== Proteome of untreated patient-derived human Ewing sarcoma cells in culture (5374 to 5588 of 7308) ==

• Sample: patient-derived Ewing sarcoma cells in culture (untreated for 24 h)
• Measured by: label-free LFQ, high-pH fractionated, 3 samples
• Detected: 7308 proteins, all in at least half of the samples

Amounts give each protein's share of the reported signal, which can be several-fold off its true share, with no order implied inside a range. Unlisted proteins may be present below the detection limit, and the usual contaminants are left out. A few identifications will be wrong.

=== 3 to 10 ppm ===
gene,name
ACTR1B,Beta-centractin
ACTR6,Actin-related protein 6
ACVRL1,Activin receptor type-1-like
ADAT3,Probable inactive tRNA-specific adenosine deaminase-like protein 3
AGTRAP,Type-1 angiotensin II receptor-associated protein
AKAP1,"A-kinase anchor protein 1, mitochondrial"
ALG13,UDP-N-acetylglucosamine transferase subunit ALG13
AMACR,Alpha-methylacyl-CoA racemase
AMPH,Amphiphysin
ANAPC2,Anaphase-promoting complex subunit 2
ANKRD28,Serine/threonine-protein phosphatase 6 regulatory ankyrin repeat subunit A
AP5S1,AP-5 complex subunit sigma-1
ARHGAP10,Rho GTPase-activating protein 10
ARHGAP18,Rho GTPase-activating protein 18
ARSA,Arylsulfatase A
ASB6,Ankyrin repeat and SOCS box protein 6
ATAT1,Alpha-tubulin N-acetyltransferase 1
ATG4C,Cysteine protease ATG4C
ATRIP,ATR-interacting protein
BAG4,BAG family molecular chaperone regulator 4
BCR,Breakpoint cluster region protein
C11orf54,Ester hydrolase C11orf54
C2orf69,Mitochondrial protein C2orf69
CABIN1,Calcineurin-binding protein cabin-1
CADM2,Cell adhesion molecule 2
CALCRL,Calcitonin gene-related peptide type 1 receptor
CCNB2,G2/mitotic-specific cyclin-B2
CEBPB,CCAAT/enhancer-binding protein beta
CENPC,Centromere protein C
CENPS,Centromere protein S
CEPT1,Choline/ethanolaminephosphotransferase 1
CGN,Cingulin
CHMP4A,Charged multivesicular body protein 4a
CIAO3,Cytosolic iron-sulfur assembly component 3
CITED2,Cbp/p300-interacting transactivator 2
CKS2,Cyclin-dependent kinases regulatory subunit 2
CLYBL,"Citramalyl-CoA lyase, mitochondrial"
CNOT4,CCR4-NOT transcription complex subunit 4
COA1,Cytochrome c oxidase assembly factor 1 homolog
COIL,Coilin
COQ6,"Ubiquinone biosynthesis monooxygenase COQ6, mitochondrial"
COQ7,"NADPH-dependent 3-demethoxyubiquinone 3-hydroxylase, mitochondrial"
CREG1,Protein CREG1
CRTC1,CREB-regulated transcription coactivator 1
CRTC2,CREB-regulated transcription coactivator 2
CRYBG1,Beta/gamma crystallin domain-containing protein 1
DHRS1,Dehydrogenase/reductase SDR family member 1
DLG5,Disks large homolog 5
DMAP1,DNA methyltransferase 1-associated protein 1
DNAL1,Dynein axonemal light chain 1
DTL,Denticleless protein homolog
DYNC2I2,Cytoplasmic dynein 2 intermediate chain 2
EGLN1,Egl nine homolog 1
EIF4EBP2,Eukaryotic translation initiation factor 4E-binding protein 2
EPN2,Epsin-2
FAM114A1,Protein NOXP20
FAM177A1,Protein FAM177A1
FAR2,Fatty acyl-CoA reductase 2
FBLL1,RNA 2'-O-methyltransferase FBLL1
FBXO30,F-box only protein 30
FUCA2,Plasma alpha-L-fucosidase
FURIN,Furin
GABRA5,Gamma-aminobutyric acid receptor subunit alpha-5
GBP2,Guanylate-binding protein 2
GEMIN8,Gem-associated protein 8
GLUL,Glutamine synthetase
GOSR2,Golgi SNAP receptor complex member 2
GPNMB,Transmembrane glycoprotein NMB
GPR89B/GPR89A,Golgi pH regulator B
GRB10,Growth factor receptor-bound protein 10
GSTT2B/GSTT2,Glutathione S-transferase theta-2B
HABP2,Factor VII-activating protease
HAUS2,HAUS augmin-like complex subunit 2
HAUS7,HAUS augmin-like complex subunit 7
HDHD3,Haloacid dehalogenase-like hydrolase domain-containing protein 3
HEATR5A,HEAT repeat-containing protein 5A
HECTD3,E3 ubiquitin-protein ligase HECTD3
HIRA,Protein HIRA
HMGA2,High mobility group protein HMGI-C
HPGD,15-hydroxyprostaglandin dehydrogenase [NAD(+)]
HPSE,Heparanase
ICA1,Islet cell autoantigen 1
ICMT,Protein-S-isoprenylcysteine O-methyltransferase
IFITM3,Interferon-induced transmembrane protein 3
INPP5B,"Type II inositol 1,4,5-trisphosphate 5-phosphatase"
IRS1,Insulin receptor substrate 1
KAZN,Kazrin
KCTD10,BTB/POZ domain-containing adapter for CUL3-mediated RhoA degradation protein 3
KDM5B,Lysine-specific demethylase 5B
KDM6A,Lysine-specific demethylase 6A
KIF16B,Kinesin-like protein KIF16B
KIF5C,Kinesin heavy chain isoform 5C
LHFPL6,LHFPL tetraspan subfamily member 6 protein
LPCAT3,Lysophospholipid acyltransferase 5
LRP11,Low-density lipoprotein receptor-related protein 11
MAK16,Protein MAK16 homolog
MAP3K4,Mitogen-activated protein kinase kinase kinase 4
MARCHF5,E3 ubiquitin-protein ligase MARCHF5
MARF1,Meiosis regulator and mRNA stability factor 1
MARK3,MAP/microtubule affinity-regulating kinase 3
ME3,"NADP-dependent malic enzyme, mitochondrial"
MEGF8,Multiple epidermal growth factor-like domains protein 8
METTL2B,tRNA N(3)-cytidine methyltransferase METTL2B
MID1IP1,Mid1-interacting protein 1
MITD1,MIT domain-containing protein 1
MRGBP,MRG/MORF4L-binding protein
MRPL54,Large ribosomal subunit protein mL54
MRPS18C,Small ribosomal subunit protein bS18m
MSL1,Male-specific lethal 1 homolog
MTERF4,"Transcription termination factor 4, mitochondrial"
MTMR12,Myotubularin-related protein 12
MTUS1,Microtubule-associated tumor suppressor 1
NAA40,N-alpha-acetyltransferase 40
NABP2,SOSS complex subunit B1
NADK,NAD kinase
NADSYN1,Glutamine-dependent NAD(+) synthetase
NAGLU,Alpha-N-acetylglucosaminidase
NCEH1,Neutral cholesterol ester hydrolase 1
NFATC2IP,NFATC2-interacting protein
NFKBIA,NF-kappa-B inhibitor alpha
NFYB,Nuclear transcription factor Y subunit beta
NHEJ1,Non-homologous end-joining factor 1
NOP53,Ribosome biogenesis protein NOP53
NRF1,Nuclear respiratory factor 1
NUBPL,Iron-sulfur cluster transfer protein NUBPL
OLFM2,Noelin-2
ORC6,Origin recognition complex subunit 6
P4HTM,Transmembrane prolyl 4-hydroxylase
PARP12,Protein mono-ADP-ribosyltransferase PARP12
PARP2,Poly [ADP-ribose] polymerase 2
PAWR,PRKC apoptosis WT1 regulator protein
PAX9,Paired box protein Pax-9
PAXIP1,PAX-interacting protein 1
PDCD4,Programmed cell death protein 4
PDLIM7,PDZ and LIM domain protein 7
PHRF1,PHD and RING finger domain-containing protein 1
PIK3R2,Phosphatidylinositol 3-kinase regulatory subunit beta
PNMA8A,Paraneoplastic antigen-like protein 8A
PNPLA4,Patatin-like phospholipase domain-containing protein 4
POLR1F,DNA-directed RNA polymerase I subunit RPA43
POU3F1,"POU domain, class 3, transcription factor 1"
PRKAR1B,cAMP-dependent protein kinase type I-beta regulatory subunit
PROCR,Endothelial protein C receptor
PRXL2C,Peroxiredoxin-like 2C
PTGER3,Prostaglandin E2 receptor EP3 subtype
PYCARD,Apoptosis-associated speck-like protein containing a CARD
R3HDM1,R3H domain-containing protein 1
RAB43,Ras-related protein Rab-43
RAC3,Ras-related C3 botulinum toxin substrate 3
RAF1,RAF proto-oncogene serine/threonine-protein kinase
RAVER2,Ribonucleoprotein PTB-binding 2
RBM15B,Putative RNA-binding protein 15B
RBM38/RBM24,RNA-binding protein 38
RBM7,RNA-binding protein 7
RGL1,Ral guanine nucleotide dissociation stimulator-like 1
RNF11,RING finger protein 11
RNF31,E3 ubiquitin-protein ligase RNF31
RRP7A,Ribosomal RNA-processing protein 7 homolog A
RSL24D1,Probable ribosome biogenesis protein RLP24
RTKN,Rhotekin
RUSC2,AP-4 complex accessory subunit RUSC2
SCAI,Protein SCAI
SFT2D3,Vesicle transport protein SFT2C
SH2B1,SH2B adapter protein 1
SIGMAR1,Sigma non-opioid intracellular receptor 1
SIRT5,"NAD-dependent protein deacylase sirtuin-5, mitochondrial"
SLC23A2,Solute carrier family 23 member 2
SLC25A19,Mitochondrial thiamine pyrophosphate carrier
SLC25A29,Mitochondrial basic amino acids transporter
SLC39A6,Zinc transporter ZIP6
SLC7A6,Y+L amino acid transporter 2
SOX5,Transcription factor SOX-5
SPINDOC,Spindlin interactor and repressor of chromatin-binding protein
SPRYD7,SPRY domain-containing protein 7
SRSF12,Serine/arginine-rich splicing factor 12
SSH2,Protein phosphatase Slingshot homolog 2
STIL,SCL-interrupting locus protein
SUPV3L1,"ATP-dependent RNA helicase SUPV3L1, mitochondrial"
SURF2,Surfeit locus protein 2
SVIP,Small VCP/p97-interacting protein
SYNGR1,Synaptogyrin-1
TAF2,Transcription initiation factor TFIID subunit 2
TAPT1,Transmembrane anterior posterior transformation protein 1 homolog
TARS3,"Threonine--tRNA ligase 2, cytoplasmic"
TFB2M,"Dimethyladenosine transferase 2, mitochondrial"
TFDP1,Transcription factor Dp-1
THEM6,Protein THEM6
THNSL1,Threonine synthase-like 1
TLK1,Serine/threonine-protein kinase tousled-like 1
TMEM168,Transmembrane protein 168
TMEM233,Transmembrane protein 233
TMEM245,Transmembrane protein 245
TNRC6A,Trinucleotide repeat-containing gene 6A protein
TRMU,Mitochondrial tRNA-specific 2-thiouridylase 1
TRNAU1AP,tRNA selenocysteine 1-associated protein 1
TSC22D2,TSC22 domain family protein 2
TSPAN14,Tetraspanin-14
TSR2,Pre-rRNA-processing protein TSR2 homolog
TTC21B,Tetratricopeptide repeat protein 21B
TUT7,Terminal uridylyltransferase 7
TWSG1,Twisted gastrulation protein homolog 1
TXN2,"Thioredoxin, mitochondrial"
TXNL4B,Thioredoxin-like protein 4B
UBE3B,Ubiquitin-protein ligase E3B
USP12,Ubiquitin carboxyl-terminal hydrolase 12
USP33,Ubiquitin carboxyl-terminal hydrolase 33
VARS2,"Valine--tRNA ligase, mitochondrial"
VSTM2L,V-set and transmembrane domain-containing protein 2-like protein
WFS1,Wolframin
WIPI1,WD repeat domain phosphoinositide-interacting protein 1
WWP1,NEDD4-like E3 ubiquitin-protein ligase WWP1
XIAP,E3 ubiquitin-protein ligase XIAP
ZC3H8,Zinc finger CCCH domain-containing protein 8
ZNF579,Zinc finger protein 579
ZNF813,Zinc finger protein 813